DDI1, DNA damage-inducible protein 1, Saccharomyces cerevisiae

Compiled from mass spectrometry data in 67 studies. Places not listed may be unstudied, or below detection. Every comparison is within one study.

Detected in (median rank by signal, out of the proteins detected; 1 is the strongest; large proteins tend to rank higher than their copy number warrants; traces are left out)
- meiotic cells  rank 630 of 2600 (1 study)
- cultured cells  rank 1300 of 3400 (62 studies, middle half 1100 to 1600)
- colonies  rank 1200 of 2500 (1 study)

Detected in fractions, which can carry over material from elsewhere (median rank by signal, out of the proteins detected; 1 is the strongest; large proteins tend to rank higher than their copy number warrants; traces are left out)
- cultured cells, ER membranes, Rtn1 immunoisolation  rank 400 of 1600 (1 study)

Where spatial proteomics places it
- cytosol  yeast cells

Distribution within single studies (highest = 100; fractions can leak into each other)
- fractions of cultured cells: ER membranes, Rtn1 immunoisolation 100, whole 25, crude membranes 22, carbonate-washed membranes 18

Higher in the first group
- wild-type Saccharomyces cerevisiae cells grown in SCD medium; tunicamycin (4 h) vs untreated: 1.7-fold (n=4)
- soluble fraction of Saccharomyces cerevisiae cultures; 42 °C for 30 min vs 25 °C: 1.7-fold (n=6)
- BY4741 yeast cells; NatB catalytic subunit (naa20) knockout vs wild type, both in synthetic complete medium at 30 °C: 1.8-fold (n=4)
- diploid SK1 budding yeast cells; 10 h vs 0 h in sporulation medium: 1.7-fold (n=3)
- whole-cell homogenate of Saccharomyces cerevisiae (strain SSY122) cells grown in SCD medium; 8 mM DTT (2 h) vs untreated: 1.8-fold (n=3)
- whole-cell homogenate of Saccharomyces cerevisiae (strain SSY122) cells grown in SCD medium; 2 ug/ml tunicamycin (3 h) vs untreated: 1.7-fold (n=3)
- haploid Saccharomyces cerevisiae cells grown in SCD medium; prior heat shock vs no heat shock, 1 h glucose starvation: 1.5-fold (n=4)
- haploid Saccharomyces cerevisiae cells grown in SCD medium; prior heat shock vs no heat shock, 1 h glucose starvation with antimycin A: 1.6-fold (n=4)

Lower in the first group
- Saccharomyces cerevisiae cells; 2 h recovery vs YPE growth, wild type: 1.6-fold (n=3)

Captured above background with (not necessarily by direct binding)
- anti-ALFA pull-downs from Saccharomyces cerevisiae cells; ALFA-tagged Lcb1 pull-down vs untagged control pull-down: 5.2-fold (n=3)
- pull-downs from Saccharomyces cerevisiae cell lysates; microcystin-LR beads (rapamycin-treated cells) vs empty beads: 6-fold (n=3)
- pull-downs from Saccharomyces cerevisiae cell lysates; microcystin-LR beads (exponentially growing cells) vs empty beads: 5.9-fold (n=3)